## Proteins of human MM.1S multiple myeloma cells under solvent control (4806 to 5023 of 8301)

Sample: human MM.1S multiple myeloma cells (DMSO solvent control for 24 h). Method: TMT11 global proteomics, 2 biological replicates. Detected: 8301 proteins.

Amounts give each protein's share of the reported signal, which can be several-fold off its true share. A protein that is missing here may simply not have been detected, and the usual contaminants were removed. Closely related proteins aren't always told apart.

4806. FAS – Tumor necrosis factor receptor superfamily member 6 | 40 ppm
4807. GMNN – Geminin | 40 ppm
4808. KNSTRN – Small kinetochore-associated protein | 40 ppm
4809. SLC12A7 – Solute carrier family 12 member 7 | 40 ppm
4810. ADAM8 – Disintegrin and metalloproteinase domain-containing protein 8 | 40 ppm
4811. EEF2KMT – Protein-lysine N-methyltransferase EEF2KMT | 40 ppm
4812. SACS – Sacsin | 40 ppm
4813. NARF – Nuclear prelamin A recognition factor | 40 ppm
4814. PLD3 – 5'-3' exonuclease PLD3 | 40 ppm
4815. RNF168 – E3 ubiquitin-protein ligase RNF168 | 40 ppm
4816. CNNM4 – Metal transporter CNNM4 | 40 ppm
4817. STK11 – Serine/threonine-protein kinase STK11 | 40 ppm
4818. TFE3 – Transcription factor E3 | 40 ppm
4819. YOD1 – Ubiquitin thioesterase OTU1 | 40 ppm
4820. TRPV2 – Transient receptor potential cation channel subfamily V member 2 | 40 ppm
4821. TOM1L2 – TOM1-like protein 2 | 40 ppm
4822. IL4I1 – L-amino-acid oxidase | 40 ppm
4823. CCDC97 – Coiled-coil domain-containing protein 97 | 40 ppm
4824. NFKBIE – NF-kappa-B inhibitor epsilon | 40 ppm
4825. PHF10 – PHD finger protein 10 | 40 ppm
4826. PEX11B – Peroxisomal membrane protein 11B | 40 ppm
4827. IRS1 – Insulin receptor substrate 1 | 40 ppm
4828. CCDC91 – Coiled-coil domain-containing protein 91 | 40 ppm
4829. MRPS16 – Small ribosomal subunit protein bS16m | 40 ppm
4830. MAP2 – Microtubule-associated protein 2 | 40 ppm
4831. MKNK1 – MAP kinase-interacting serine/threonine-protein kinase 1 | 40 ppm
4832. BANP – Protein BANP | 40 ppm
4833. SLC25A42 – Mitochondrial coenzyme A transporter SLC25A42 | 40 ppm
4834. SLC39A7 – Zinc transporter SLC39A7 | 40 ppm
4835. RAB3B – Ras-related protein Rab-3B | 40 ppm
4836. TENT2 – Poly(A) RNA polymerase GLD2 | 40 ppm
4837. ZNF609 – Zinc finger protein 609 | 39 ppm
4838. RAD9A – Cell cycle checkpoint control protein RAD9A | 39 ppm
4839. RNF25 – E3 ubiquitin-protein ligase RNF25 | 39 ppm
4840. ITM2C – Integral membrane protein 2C | 39 ppm
4841. RABL2B/RABL2A – Rab-like protein 2B | 39 ppm
4842. MRPL34 – Large ribosomal subunit protein bL34m | 39 ppm
4843. HMGN3 – High mobility group nucleosome-binding domain-containing protein 3 | 39 ppm
4844. TUBGCP5 – Gamma-tubulin complex component 5 | 39 ppm
4845. EVI2A – Protein EVI2A | 39 ppm
4846. CROT – Peroxisomal carnitine O-octanoyltransferase | 39 ppm
4847. SENP7 – Sentrin-specific protease 7 | 39 ppm
4848. MTNAP1 – Mitochondrial nucleoid-associated protein 1 | 39 ppm
4849. TTC38 – Tetratricopeptide repeat protein 38 | 39 ppm
4850. GOLGA1 – Golgin subfamily A member 1 | 39 ppm
4851. GRAP – GRB2-related adapter protein | 39 ppm
4852. TBC1D24 – TBC1 domain family member 24 | 39 ppm
4853. DENND1C – DENN domain-containing protein 1C | 39 ppm
4854. UQCRH/UQCRHL – Cytochrome b-c1 complex subunit 6, mitochondrial | 39 ppm
4855. QSER1 – Glutamine and serine-rich protein 1 | 39 ppm
4856. MAD2L2 – Mitotic spindle assembly checkpoint protein MAD2B | 39 ppm
4857. GPX7 – Glutathione peroxidase 7 | 39 ppm
4858. OSBPL2 – Oxysterol-binding protein-related protein 2 | 39 ppm
4859. MPC2 – Mitochondrial pyruvate carrier 2 | 39 ppm
4860. TARBP2 – RISC-loading complex subunit TARBP2 | 39 ppm
4861. CCNDBP1 – Cyclin-D1-binding protein 1 | 39 ppm
4862. RNF121/RNF175 – E3 ubiquitin ligase RNF121 | 39 ppm
4863. TRMT10A – tRNA methyltransferase 10 homolog A | 39 ppm
4864. BCAS3 – BCAS3 microtubule associated cell migration factor | 39 ppm
4865. TMED1 – Transmembrane emp24 domain-containing protein 1 | 39 ppm
4866. STX16 – Syntaxin-16 | 39 ppm
4867. VPS37A – Vacuolar protein sorting-associated protein 37A | 39 ppm
4868. NOTCH2 – Neurogenic locus notch homolog protein 2 | 39 ppm
4869. TCEAL3/TCEAL5/TCEAL6 – Transcription elongation factor A protein-like 3 | 39 ppm
4870. PRKAB1 – 5'-AMP-activated protein kinase subunit beta-1 | 39 ppm
4871. ARL2BP – ADP-ribosylation factor-like protein 2-binding protein | 39 ppm
4872. MED18 – Mediator of RNA polymerase II transcription subunit 18 | 39 ppm
4873. IL6ST – Interleukin-6 receptor subunit beta | 39 ppm
4874. H2AC14/H2AC12/H2AJ/… – Histone H2A type 1-J | 39 ppm
4875. NMT2 – Glycylpeptide N-tetradecanoyltransferase 2 | 39 ppm
4876. PPP2R5C – Serine/threonine-protein phosphatase 2A 56 kDa regulatory subunit gamma isoform | 39 ppm
4877. UBE2E2 – Ubiquitin-conjugating enzyme E2 E2 | 39 ppm
4878. GATD1 – Glutamine amidotransferase-like class 1 domain-containing protein 1 | 39 ppm
4879. MRPL32 – Large ribosomal subunit protein bL32m | 39 ppm
4880. NMNAT3 – Nicotinamide/nicotinic acid mononucleotide adenylyltransferase 3 | 39 ppm
4881. APOBEC3F – DNA dC->dU-editing enzyme APOBEC-3F | 39 ppm
4882. VPS26C – Vacuolar protein sorting-associated protein 26C | 38 ppm
4883. PDP1 – [Pyruvate dehydrogenase [acetyl-transferring]]-phosphatase 1, mitochondrial | 38 ppm
4884. GPR108 – Protein GPR108 | 38 ppm
4885. FBXW9 – F-box/WD repeat-containing protein 9 | 38 ppm
4886. COPS7A – COP9 signalosome complex subunit 7a | 38 ppm
4887. COX15 – Heme A synthase COX15 | 38 ppm
4888. TMEM259 – Membralin | 38 ppm
4889. ETV6 – Transcription factor ETV6 | 38 ppm
4890. SZT2 – KICSTOR complex protein SZT2 | 38 ppm
4891. ZBTB8OS – Protein archease | 38 ppm
4892. RRAS2 – Ras-related protein R-Ras2 | 38 ppm
4893. METTL26 – Methyltransferase-like 26 | 38 ppm
4894. FAM32A – Protein FAM32A | 38 ppm
4895. CHCHD10 – Coiled-coil-helix-coiled-coil-helix domain-containing protein 10, mitochondrial | 38 ppm
4896. RIC1 – Guanine nucleotide exchange factor subunit RIC1 | 38 ppm
4897. GPT2 – Alanine aminotransferase 2 | 38 ppm
4898. AFF1 – AF4/FMR2 family member 1 | 38 ppm
4899. IMP4 – U3 small nucleolar ribonucleoprotein protein IMP4 | 38 ppm
4900. PBX2 – Pre-B-cell leukemia transcription factor 2 | 38 ppm
4901. DENND6A – Protein DENND6A | 38 ppm
4902. PLOD1 – Procollagen-lysine,2-oxoglutarate 5-dioxygenase 1 | 38 ppm
4903. MINK1 – Misshapen-like kinase 1 | 38 ppm
4904. SRR – Serine racemase | 38 ppm
4905. CFDP1 – Craniofacial development protein 1 | 38 ppm
4906. TIMM9 – Mitochondrial import inner membrane translocase subunit Tim9 | 38 ppm
4907. H3BN98 – 40S ribosomal protein S15a | 38 ppm
4908. FBXO28 – F-box only protein 28 | 38 ppm
4909. ZNF644 – Zinc finger protein 644 | 38 ppm
4910. TMX4 – Thioredoxin-related transmembrane protein 4 | 38 ppm
4911. ISCA1 – Iron-sulfur cluster assembly 1 homolog, mitochondrial | 38 ppm
4912. ATP6V1C2 – V-type proton ATPase subunit C 2 | 38 ppm
4913. ABRACL – Costars family protein ABRACL | 38 ppm
4914. RABIF – Guanine nucleotide exchange factor MSS4 | 38 ppm
4915. ATG4C – Cysteine protease ATG4C | 38 ppm
4916. IGF1R – Insulin-like growth factor 1 receptor | 38 ppm
4917. CHTOP – Chromatin target of PRMT1 protein | 38 ppm
4918. SIRT2 – NAD-dependent protein deacetylase sirtuin-2 | 38 ppm
4919. SAMD4B – Protein Smaug homolog 2 | 38 ppm
4920. ANKRD10 – Ankyrin repeat domain-containing protein 10 | 38 ppm
4921. CYB5A – Cytochrome b5 | 38 ppm
4922. CDK4 – Cyclin-dependent kinase 4 | 38 ppm
4923. GPX1 – Glutathione peroxidase 1 | 38 ppm
4924. TRAPPC6B – Trafficking protein particle complex subunit 6B | 38 ppm
4925. USP22 – Ubiquitin carboxyl-terminal hydrolase 22 | 38 ppm
4926. NUP43 – Nucleoporin Nup43 | 38 ppm
4927. HAUS1 – HAUS augmin-like complex subunit 1 | 38 ppm
4928. NGRN – Neugrin | 38 ppm
4929. MED29 – Mediator of RNA polymerase II transcription subunit 29 | 38 ppm
4930. TESC – Calcineurin B homologous protein 3 | 38 ppm
4931. NBEAL1 – Neurobeachin-like protein 1 | 38 ppm
4932. CCDC102A – Coiled-coil domain-containing protein 102A | 38 ppm
4933. TMEM19 – Transmembrane protein 19 | 38 ppm
4934. MEAF6 – Chromatin modification-related protein MEAF6 | 38 ppm
4935. ZFAND6 – AN1-type zinc finger protein 6 | 38 ppm
4936. CUSTOS – Protein CUSTOS | 38 ppm
4937. FYTTD1 – UAP56-interacting factor | 38 ppm
4938. CNST – Consortin | 38 ppm
4939. ABTB1 – Ankyrin repeat and BTB/POZ domain-containing protein 1 | 38 ppm
4940. PDCL – Phosducin-like protein | 38 ppm
4941. SLC7A5 – Large neutral amino acids transporter small subunit 1 | 38 ppm
4942. LRRC8C – Volume-regulated anion channel subunit LRRC8C | 38 ppm
4943. FPGT – Fucose-1-phosphate guanylyltransferase | 38 ppm
4944. SKA3 – Spindle and kinetochore-associated protein 3 | 38 ppm
4945. JSRP1 – Junctional sarcoplasmic reticulum protein 1 | 38 ppm
4946. SCLY – Selenocysteine lyase | 38 ppm
4947. CENPQ – Centromere protein Q | 37 ppm
4948. PIEZO1 – Piezo-type mechanosensitive ion channel component 1 | 37 ppm
4949. POLR3F – DNA-directed RNA polymerase III subunit RPC6 | 37 ppm
4950. MRPL35 – Large ribosomal subunit protein bL35m | 37 ppm
4951. MAP4K2 – Mitogen-activated protein kinase kinase kinase kinase 2 | 37 ppm
4952. ESCO2 – N-acetyltransferase ESCO2 | 37 ppm
4953. YIPF3 – Protein YIPF3 | 37 ppm
4954. EEF1AKMT2 – EEF1A lysine methyltransferase 2 | 37 ppm
4955. SAC3D1 – SAC3 domain containing 1 | 37 ppm
4956. KIFAP3 – Kinesin-associated protein 3 | 37 ppm
4957. DCTN6 – Dynactin subunit 6 | 37 ppm
4958. ANKRD52 – Serine/threonine-protein phosphatase 6 regulatory ankyrin repeat subunit C | 37 ppm
4959. SF3B5 – Splicing factor 3B subunit 5 | 37 ppm
4960. GTF2H3 – General transcription factor IIH subunit 3 | 37 ppm
4961. GALNT1 – Polypeptide N-acetylgalactosaminyltransferase 1 | 37 ppm
4962. TRNAU1AP – tRNA selenocysteine 1-associated protein 1 | 37 ppm
4963. SERGEF – Secretion-regulating guanine nucleotide exchange factor | 37 ppm
4964. SETD7 – Histone-lysine N-methyltransferase SETD7 | 37 ppm
4965. FBXL6 – F-box/LRR-repeat protein 6 | 37 ppm
4966. FARP2 – FERM, ARHGEF and pleckstrin domain-containing protein 2 | 37 ppm
4967. IFNAR2 – Interferon alpha/beta receptor 2 | 37 ppm
4968. UQCC1 – Ubiquinol-cytochrome c reductase complex assembly factor 1 | 37 ppm
4969. STIM2 – Stromal interaction molecule 2 | 37 ppm
4970. CYBC1 – Cytochrome b-245 chaperone 1 | 37 ppm
4971. RALGPS2 – Ras-specific guanine nucleotide-releasing factor RalGPS2 | 37 ppm
4972. TIAM1 – Rho guanine nucleotide exchange factor TIAM1 | 37 ppm
4973. VRK2 – Serine/threonine-protein kinase VRK2 | 37 ppm
4974. TRIM38 – E3 ubiquitin-protein ligase TRIM38 | 37 ppm
4975. SIPA1L1 – Signal-induced proliferation-associated 1-like protein 1 | 37 ppm
4976. MCFD2 – Multiple coagulation factor deficiency protein 2 | 37 ppm
4977. DNMBP – Dynamin-binding protein | 37 ppm
4978. HAUS4 – HAUS augmin-like complex subunit 4 | 37 ppm
4979. SOX2/SOX1 – Transcription factor SOX-2 | 37 ppm
4980. PKN2 – Serine/threonine-protein kinase N2 | 37 ppm
4981. RRP36 – Ribosomal RNA processing protein 36 homolog | 37 ppm
4982. SNX15 – Sorting nexin-15 | 37 ppm
4983. SAP30 – Histone deacetylase complex subunit SAP30 | 37 ppm
4984. GANC – Neutral alpha-glucosidase C | 37 ppm
4985. TEFM – Transcription elongation factor, mitochondrial | 37 ppm
4986. FBXO4 – F-box only protein 4 | 37 ppm
4987. TRPM7 – Transient receptor potential cation channel subfamily M member 7 | 37 ppm
4988. SLC38A1 – Sodium-coupled neutral amino acid symporter 1 | 37 ppm
4989. SSH2 – Protein phosphatase Slingshot homolog 2 | 37 ppm
4990. COMMD7 – COMM domain-containing protein 7 | 37 ppm
4991. HECA – Headcase protein homolog | 37 ppm
4992. MRPL51 – Large ribosomal subunit protein mL51 | 36 ppm
4993. MEF2D – Myocyte-specific enhancer factor 2D | 36 ppm
4994. DPCD – Protein DPCD | 36 ppm
4995. LAMTOR3 – Ragulator complex protein LAMTOR3 | 36 ppm
4996. CDK17 – Cyclin-dependent kinase 17 | 36 ppm
4997. MORF4L2 – Mortality factor 4-like protein 2 | 36 ppm
4998. MRPL52 – Large ribosomal subunit protein mL52 | 36 ppm
4999. SORT1 – Sortilin | 36 ppm
5000. JAK3 – Tyrosine-protein kinase JAK3 | 36 ppm
5001. GEN1 – Flap endonuclease GEN homolog 1 | 36 ppm
5002. RNF126 – E3 ubiquitin-protein ligase RNF126 | 36 ppm
5003. CHMP3 – Charged multivesicular body protein 3 | 36 ppm
5004. TNFRSF17 – Tumor necrosis factor receptor superfamily member 17 | 36 ppm
5005. TPM1 – Tropomyosin alpha-1 chain | 36 ppm
5006. BMP2K – BMP-2-inducible protein kinase | 36 ppm
5007. TIMM21 – Mitochondrial import inner membrane translocase subunit Tim21 | 36 ppm
5008. KAT5 – Histone acetyltransferase KAT5 | 36 ppm
5009. MIF4GD – MIF4G domain-containing protein | 36 ppm
5010. GSTM4/GSTM1 – Glutathione S-transferase Mu 4 | 36 ppm
5011. TNFRSF13B – Tumor necrosis factor receptor superfamily member 13B | 36 ppm
5012. NDUFAF3 – NADH dehydrogenase [ubiquinone] 1 alpha subcomplex assembly factor 3 | 36 ppm
5013. RSBN1 – Lysine-specific demethylase 9 | 36 ppm
5014. CTH – Cystathionine gamma-lyase | 36 ppm
5015. NADK – NAD kinase | 36 ppm
5016. FLCN – Folliculin | 36 ppm
5017. CWC25 – Pre-mRNA-splicing factor CWC25 homolog | 36 ppm
5018. LRRC1 – Leucine-rich repeat-containing protein 1 | 36 ppm
5019. SLC37A4 – Glucose-6-phosphate exchanger SLC37A4 | 36 ppm
5020. NRAS – GTPase NRas | 36 ppm
5021. ARL6IP4 – ADP-ribosylation factor-like protein 6-interacting protein 4 | 36 ppm
5022. TIMM10B – Mitochondrial import inner membrane translocase subunit Tim10 B | 36 ppm
5023. ASXL2 – Putative Polycomb group protein ASXL2 | 36 ppm